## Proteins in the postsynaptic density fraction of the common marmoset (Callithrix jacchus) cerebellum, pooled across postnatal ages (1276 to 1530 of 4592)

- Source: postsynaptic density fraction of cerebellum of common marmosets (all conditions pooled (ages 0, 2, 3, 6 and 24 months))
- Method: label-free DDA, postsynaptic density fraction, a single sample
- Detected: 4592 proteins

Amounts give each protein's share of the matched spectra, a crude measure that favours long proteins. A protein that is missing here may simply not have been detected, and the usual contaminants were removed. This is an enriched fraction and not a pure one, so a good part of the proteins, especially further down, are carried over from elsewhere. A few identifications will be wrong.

- gi1060963638 ras GTPase-activating protein-binding protein 1 isoform X1: 0.02%
- gi296193993 solute carrier family 25 member 46: 0.02%
- gi296231445 vacuolar protein sorting-associated protein 4A isoform X1: 0.02%
- gi1060940948 neurexin 3: 0.02%
- gi296202660 39S ribosomal protein L45, mitochondrial: 0.02%
- gi296218542 nuclear RNA export factor 1: 0.02%
- gi1060958138 ras-related protein M-Ras isoform X1: 0.02%
- gi675666082 arf-GAP domain and FG repeat-containing protein 1 isoform X1: 0.02%
- gi532283694 dynamin-1 isoform 1: 0.02%
- gi675648899 39S ribosomal protein L1, mitochondrial isoform X1: 0.02%
- gi1061010331 leucine zipper protein 1: 0.02%
- gi296226162 NADH dehydrogenase [ubiquinone] 1 beta subcomplex subunit 4: 0.02%
- gi296219774 acyl carrier protein, mitochondrial: 0.02%
- gi675731130 cytosolic 10-formyltetrahydrofolate dehydrogenase: 0.02%
- gi675743943 28S ribosomal protein S29, mitochondrial isoform X1: 0.02%
- gi1061009858 60S ribosomal protein L22 isoform X1: 0.02%
- gi390462779 40S ribosomal protein S21: 0.02%
- gi532512858 metabotropic glutamate receptor 2 isoform a precursor: 0.02%
- gi675661189 Na(+)/H(+) exchange regulatory cofactor NHE-RF1 isoform X1: 0.02%
- gi532515316 tropomyosin alpha-4 chain isoform 2: 0.02%
- gi675645109 calcium/calmodulin-dependent protein kinase type IV isoform X1: 0.02%
- gi1060940655 WD repeat-containing protein 20 isoform X7: 0.02%
- gi390459232 testican-1 isoform X1: 0.02%
- gi675656549 dolichyl-diphosphooligosaccharide--protein glycosyltransferase subunit 2 isoform X1: 0.02%
- gi1060971028 LOW QUALITY PROTEIN: epsin-1: 0.019%
- gi296189334 60S ribosomal protein L30-like: 0.019%
- gi532506449 arf-GAP with coiled-coil, ANK repeat and PH domain-containing protein 2: 0.019%
- gi675761553 2-oxoisovalerate dehydrogenase subunit alpha, mitochondrial isoform X1: 0.019%
- gi1060932765 coronin-2A: 0.019%
- gi532202281 rho GTPase-activating protein 35: 0.019%
- gi675768530 armadillo repeat-containing X-linked protein 2: 0.019%
- gi675693481 ELMO domain-containing protein 1 isoform X1: 0.019%
- gi675741314 60S ribosomal protein L14 isoform X2: 0.019%
- gi359338981 phosphoglycerate mutase 1: 0.019%
- gi675639549 LOW QUALITY PROTEIN: golgin subfamily A member 2: 0.019%
- gi1061019643 CTP synthase 2 isoform X1: 0.019%
- gi532507942 Golgi-associated plant pathogenesis-related protein 1: 0.019%
- gi532205175 charged multivesicular body protein 4b: 0.019%
- gi532440427 ciliary neurotrophic factor receptor subunit alpha preproprotein: 0.019%
- gi296220024 3-methyl-2-oxobutanoate dehydrogenase [lipoamide] kinase, mitochondrial isoform X1: 0.019%
- gi296195012 coiled-coil domain-containing protein 127: 0.019%
- gi675690569 serine/threonine-protein phosphatase 2A 56 kDa regulatory subunit epsilon isoform: 0.019%
- gi532290996 alpha-1-syntrophin: 0.019%
- gi675648293 aminoacyl tRNA synthase complex-interacting multifunctional protein 1 isoform X3: 0.019%
- gi296211578 LOW QUALITY PROTEIN: peripherin: 0.019%
- gi532509886 serine/threonine-protein kinase MARK1: 0.019%
- gi390461864 LOW QUALITY PROTEIN: 5'-nucleotidase: 0.019%
- gi1060935666 DENN domain-containing protein 1A isoform X1: 0.019%
- gi296216417 rho guanine nucleotide exchange factor 12 isoform X1: 0.019%
- gi675663102 DNA polymerase subunit gamma-1 isoform X1: 0.019%
- gi390480372 methyl-CpG-binding protein 2: 0.019%
- gi532518862 enoyl-CoA delta isomerase 2, mitochondrial isoform 2: 0.019%
- gi390467098 caldesmon isoform X4: 0.019%
- gi675742333 vacuolar protein sorting-associated protein 45 isoform X1: 0.019%
- gi675656015 major prion protein: 0.019%
- gi296214900 peptidyl-prolyl cis-trans isomerase FKBP3: 0.019%
- gi390463601 LOW QUALITY PROTEIN: LIM and SH3 domain protein 1: 0.019%
- gi296208633 RNA 3'-terminal phosphate cyclase isoform X1: 0.019%
- gi296212815 squamous cell carcinoma antigen recognized by T-cells 3 isoform X1: 0.019%
- gi532510104 malonyl-CoA decarboxylase, mitochondrial: 0.019%
- gi532349103 transmembrane protein 132A isoform a precursor: 0.019%
- gi390467397 CD9 antigen: 0.019%
- gi675703149 membrane-associated phosphatidylinositol transfer protein 1 isoform X1: 0.019%
- gi296196581 OCIA domain-containing protein 2 isoform X1: 0.019%
- gi532452073 calcium/calmodulin-dependent protein kinase type II subunit beta isoform 2: 0.019%
- gi532508846 transmembrane protein 163: 0.018%
- gi296203139 peptidyl-tRNA hydrolase ICT1, mitochondrial isoform X1: 0.018%
- gi532330343 microtubule-associated proteins 1A/1B light chain 3A isoform a: 0.018%
- gi1060932811 noelin-like: 0.018%
- gi390459448 SPARC isoform X1: 0.018%
- gi1061020130 NHS-like protein 2 isoform X1: 0.018%
- gi296216435 sortilin-related receptor: 0.018%
- gi532219433 PDZ domain-containing protein GIPC1 isoform 1: 0.018%
- gi532285854 kazrin isoform E: 0.018%
- gi296212258 inner nuclear membrane protein Man1: 0.018%
- gi675730564 mitochondrial intermembrane space import and assembly protein 40: 0.018%
- gi675761145 rRNA 2'-O-methyltransferase fibrillarin: 0.018%
- gi402239590 lactate dehydrogenase A: 0.018%
- gi296200793 mRNA export factor: 0.018%
- gi296199889 dual specificity protein phosphatase 15 isoform X1: 0.018%
- gi675746848 microsomal glutathione S-transferase 3: 0.018%
- gi532218347 tubulin beta-4B chain: 0.018%
- gi675700229 protein kinase C and casein kinase substrate in neurons protein 3: 0.018%
- gi1060963768 LOW QUALITY PROTEIN: cAMP-dependent protein kinase type I-beta regulatory subunit: 0.018%
- gi675739532 propionyl-CoA carboxylase beta chain, mitochondrial: 0.018%
- gi1060959717 vesicle-trafficking protein SEC22b: 0.018%
- gi296232909 uncharacterized protein C19orf52 homolog: 0.018%
- gi296230768 putative transferase CAF17, mitochondrial isoform X1: 0.018%
- gi296228179 ras-related protein Rab-5A: 0.018%
- gi167427222 ribosomal protein S25 (predicted): 0.018%
- gi675775387 NADH dehydrogenase [ubiquinone] 1 alpha subcomplex subunit 6: 0.018%
- gi675655525 RNA-binding protein Raly isoform X2: 0.018%
- gi532523094 synaptic vesicle glycoprotein 2A: 0.018%
- gi532510419 disks large homolog 5: 0.018%
- gi1060949086 ferrochelatase, mitochondrial: 0.018%
- gi296219202 peroxisomal 2,4-dienoyl-CoA reductase: 0.018%
- gi296230986 uncharacterized protein C1orf198 homolog isoform X1: 0.018%
- gi675662170 high mobility group protein B1: 0.018%
- gi675648790 protein transport protein Sec31A isoform X1: 0.018%
- gi675744254 rho guanine nucleotide exchange factor 11 isoform X1: 0.018%
- gi296216746 myotubularin-related protein 2 isoform X1: 0.018%
- gi675661343 39S ribosomal protein L38, mitochondrial: 0.018%
- gi296196833 dihydropteridine reductase: 0.018%
- gi675689900 ADP-ribosylation factor 6: 0.018%
- gi296231685 heat shock factor-binding protein 1: 0.018%
- gi675689515 signal recognition particle 54 kDa protein isoform X1: 0.018%
- gi296194653 28S ribosomal protein S30, mitochondrial: 0.018%
- gi675736625 39S ribosomal protein L13, mitochondrial isoform X1: 0.018%
- gi390465430 small nuclear ribonucleoprotein Sm D2: 0.018%
- gi296208700 syntaxin-binding protein 3 isoform X1: 0.018%
- gi532513584 vacuolar protein sorting-associated protein 26B: 0.018%
- gi296190963 LOW QUALITY PROTEIN: volume-regulated anion channel subunit LRRC8A: 0.018%
- gi1061018650 LOW QUALITY PROTEIN: golgin subfamily A member 3: 0.018%
- gi532216943 protocadherin gamma-C3 isoform 1 precursor: 0.018%
- gi675773755 paraplegin isoform X1: 0.018%
- gi532517328 kinesin light chain 2 isoform 1: 0.018%
- gi532524034 GTP-binding protein 1: 0.018%
- gi675745201 uncharacterized protein C1orf226 homolog isoform X1: 0.018%
- gi296196279 general vesicular transport factor p115 isoform X1: 0.018%
- gi675643603 janus kinase and microtubule-interacting protein 2 isoform X1: 0.018%
- gi296210220 cyclin-dependent-like kinase 5: 0.017%
- gi296223628 poly(rC)-binding protein 1: 0.017%
- gi1060961372 pleckstrin homology domain-containing family A member 6 isoform X1: 0.017%
- gi532523858 neurochondrin isoform 1: 0.017%
- gi296202677 phosphatidylinositol 5-phosphate 4-kinase type-2 beta isoform X1: 0.017%
- gi1060963664 la-related protein 1 isoform X1: 0.017%
- gi1061017467 nucleosome assembly protein 1-like 1 isoform X1: 0.017%
- gi296227967 coatomer subunit beta': 0.017%
- gi1061015999 WAS protein family homolog 2 isoform X1: 0.017%
- gi675689982 E3 ubiquitin-protein ligase TRIM9 isoform X1: 0.017%
- gi390460619 rap1 GTPase-GDP dissociation stimulator 1 isoform X1: 0.017%
- gi296198823 NADH dehydrogenase [ubiquinone] 1 alpha subcomplex assembly factor 4: 0.017%
- gi532205541 Na(+)/H(+) exchange regulatory cofactor NHE-RF2 isoform a: 0.017%
- gi532441423 28S ribosomal protein S35, mitochondrial isoform 1 precursor: 0.017%
- gi1060942790 myotubularin-related protein 13 isoform X1: 0.017%
- gi532508492 actin-related protein 2/3 complex subunit 4 isoform a: 0.017%
- gi532508458 regulating synaptic membrane exocytosis protein 4 isoform 2: 0.017%
- gi296188867 ras-related protein Rap-2a: 0.017%
- gi1060938502 ferritin heavy chain: 0.017%
- gi1061017810 SCY1-like protein 2 isoform X1: 0.017%
- gi296220628 phytanoyl-CoA hydroxylase-interacting protein-like: 0.017%
- gi532519674 puromycin-sensitive aminopeptidase: 0.017%
- gi675746676 mitochondrial pyruvate carrier 2: 0.017%
- gi1060931918 dehydrogenase/reductase SDR family member 7B isoform X1: 0.017%
- gi532441479 5-oxoprolinase: 0.017%
- gi532508568 cysteine desulfurase, mitochondrial isoform a precursor: 0.017%
- gi296193302 glutamate receptor 1 isoform X1: 0.017%
- gi296216603 signal recognition particle receptor subunit alpha isoform X1: 0.017%
- gi1060948827 cell cycle and apoptosis regulator protein 2 isoform X1: 0.017%
- gi1060942250 protein SET: 0.017%
- gi532207151 splicing factor 3B subunit 2: 0.017%
- gi296236635 myotubularin isoform X1: 0.017%
- gi296238204 eukaryotic translation initiation factor 1: 0.017%
- gi296201694 LOW QUALITY PROTEIN: 1-phosphatidylinositol 4,5-bisphosphate phosphodiesterase delta-3: 0.017%
- gi296214740 striatin-3 isoform X1: 0.017%
- gi675685027 annexin A2: 0.017%
- gi675752849 gamma-aminobutyric acid receptor-associated protein-like 2: 0.017%
- gi675697375 nuclear pore complex protein Nup98-Nup96 isoform X1: 0.017%
- gi296194192 40S ribosomal protein S23: 0.017%
- gi532509257 ras-related protein Rab-18 isoform 1: 0.017%
- gi675771061 55 kDa erythrocyte membrane protein isoform X1: 0.017%
- gi296201313 vesicle-associated membrane protein 2 isoform X2: 0.017%
- gi296230933 mitochondrial import receptor subunit TOM20 homolog: 0.017%
- gi675662261 neurobeachin isoform X1: 0.017%
- gi1060948510 serine/arginine repetitive matrix protein 2: 0.017%
- gi1060930630 26S proteasome non-ATPase regulatory subunit 3: 0.017%
- gi1060942885 ras-related protein R-Ras2 isoform X2: 0.017%
- gi1060942942 pleckstrin homology domain-containing family A member 7 isoform X1: 0.017%
- gi296199790 eukaryotic translation initiation factor 2 subunit 2 isoform X1: 0.017%
- gi1060963747 arf-GAP with dual PH domain-containing protein 1: 0.017%
- gi675742168 dnaJ homolog subfamily A member 4: 0.017%
- gi675753401 ubiquitin carboxyl-terminal hydrolase 10: 0.017%
- gi296201522 synaptic vesicle membrane protein VAT-1 homolog isoform X1: 0.017%
- gi675651940 N(G),N(G)-dimethylarginine dimethylaminohydrolase 2: 0.017%
- gi1060960727 nucleoprotein TPR: 0.017%
- gi296196639 translation factor GUF1, mitochondrial isoform X1: 0.017%
- gi390473401 WD repeat-containing protein 11: 0.017%
- gi296223817 polyribonucleotide nucleotidyltransferase 1, mitochondrial isoform X1: 0.017%
- gi296226115 protein FAM162A: 0.017%
- gi1060932845 LOW QUALITY PROTEIN: reticulon-4 receptor: 0.017%
- gi296212796 ankyrin repeat and BTB/POZ domain-containing protein BTBD11 isoform X1: 0.017%
- gi675756890 LOW QUALITY PROTEIN: NADH dehydrogenase [ubiquinone] 1 alpha subcomplex subunit 11: 0.017%
- gi296226560 ras-related protein Rab-2A isoform X1: 0.017%
- gi532439601 28S ribosomal protein S26, mitochondrial: 0.017%
- gi675655259 constitutive coactivator of peroxisome proliferator-activated receptor gamma isoform X1: 0.017%
- gi532448223 proteasome subunit alpha type-6: 0.017%
- gi296229779 peroxiredoxin-6: 0.017%
- gi1061019314 teneurin-1: 0.017%
- gi390476700 39S ribosomal protein L9, mitochondrial isoform X1: 0.017%
- gi1060979412 uncharacterized protein KIAA1109 homolog isoform X1: 0.017%
- gi296223504 mannosyl-oligosaccharide glucosidase: 0.016%
- gi675637772 plasminogen receptor (KT): 0.016%
- gi532348299 ATP synthase subunit delta, mitochondrial precursor: 0.016%
- gi1060965884 nuclear pore complex protein Nup155 isoform X1: 0.016%
- gi675683661 tyrosine-protein phosphatase non-receptor type 11 isoform X1: 0.016%
- gi532504241 WD repeat-containing protein mio: 0.016%
- gi532217337 protein quaking isoform HQK-5: 0.016%
- gi532327639 26S protease regulatory subunit 6A: 0.016%
- gi296228667 acidic leucine-rich nuclear phosphoprotein 32 family member E isoform X1: 0.016%
- gi532521246 protein kinase C epsilon type: 0.016%
- gi532516960 far upstream element-binding protein 1: 0.016%
- gi296207211 syntaxin-12: 0.016%
- gi675639679 formin-binding protein 1 isoform X1: 0.016%
- gi296191646 splicing factor 3A subunit 1 isoform X1: 0.016%
- gi675760376 calpain small subunit 1: 0.016%
- gi675665338 disintegrin and metalloproteinase domain-containing protein 23 isoform X1: 0.016%
- gi1060952322 prolyl endopeptidase-like isoform X1: 0.016%
- gi296206720 F-box only protein 2: 0.016%
- gi1060958918 protein NipSnap homolog 2 isoform X3: 0.016%
- gi1060944270 synaptotagmin-12: 0.016%
- gi390460370 serine/threonine-protein kinase DCLK2 isoform X1: 0.016%
- gi296233287 ras-related protein Rab-3A: 0.016%
- gi390467285 LOW QUALITY PROTEIN: glutamate receptor ionotropic, NMDA 2B: 0.016%
- gi532522830 rho GTPase-activating protein 23: 0.016%
- gi532288512 182 kDa tankyrase-1-binding protein: 0.016%
- gi296236714 isocitrate dehydrogenase: 0.016%
- gi675677581 myeloid leukemia factor 2: 0.016%
- gi675660311 sterile alpha motif domain-containing protein 14: 0.016%
- gi1060958677 leucine-rich repeat flightless-interacting protein 2 isoform X7: 0.016%
- gi675755674 ES1 protein homolog, mitochondrial isoform X2: 0.016%
- gi296222501 microtubule-associated protein RP/EB family member 2 isoform X1: 0.016%
- gi296216278 RING finger protein 214 isoform X1: 0.016%
- gi390468059 thymopoietin isoform X2: 0.016%
- gi532448887 protein EFR3 homolog A: 0.016%
- gi1061012548 LOW QUALITY PROTEIN: noelin-3: 0.016%
- gi296210875 serine-threonine kinase receptor-associated protein: 0.016%
- gi1060948449 gamma-tubulin complex component 2: 0.016%
- gi675703941 LOW QUALITY PROTEIN: chitinase domain-containing protein 1: 0.016%
- gi296205725 39S ribosomal protein L44, mitochondrial: 0.016%
- gi1060979916 protein transport protein Sec24B isoform X1: 0.016%
- gi532514234 pro-interleukin-16 isoform 3: 0.016%
- gi675705839 putative oxidoreductase GLYR1 isoform X1: 0.016%
- gi296196670 ubiquitin carboxyl-terminal hydrolase isozyme L1: 0.016%
- gi296197760 helicase SKI2W isoform X2: 0.016%
- gi296215716 26S protease regulatory subunit 4: 0.016%
- gi532284308 glutamate receptor, ionotropic kainate 2 isoform 1 precursor: 0.016%
- gi675771057 H/ACA ribonucleoprotein complex subunit 4: 0.016%
- gi532442491 protein RCC2: 0.016%
- gi532506866 succinyl-CoA:3-ketoacid coenzyme A transferase 1, mitochondrial precursor: 0.016%
- gi675674052 LOW QUALITY PROTEIN: extended synaptotagmin-2: 0.016%
- gi675765958 MICOS complex subunit MIC26: 0.016%
- gi296209005 tryptophan--tRNA ligase, mitochondrial isoform X1: 0.016%
- gi296232500 guanine nucleotide-binding protein subunit alpha-11 isoform X2: 0.016%
- gi675754462 ATP synthase-coupling factor 6, mitochondrial isoform X1: 0.016%
- gi675721454 neutral amino acid transporter A isoform X1: 0.016%
- gi296225985 ras-related protein Rab-7a: 0.016%
- gi296196643 BTB/POZ domain-containing protein KCTD8: 0.016%
- gi1060935840 LOW QUALITY PROTEIN: phosphatidylinositol 4-phosphate 5-kinase-like protein 1: 0.016%
- gi296223464 39S ribosomal protein L19, mitochondrial: 0.016%
- gi532287072 nodal modulator 1 precursor: 0.016%
- gi1060995176 LOW QUALITY PROTEIN: neuroligin-2: 0.016%
- gi296216647 amyloid-like protein 2 isoform X1: 0.016%
- gi296196787 leucine-rich repeat LGI family member 2: 0.016%
- gi532510014 mitochondrial dicarboxylate carrier isoform 2: 0.015%
- gi532445907 electron transfer flavoprotein subunit beta isoform 1: 0.015%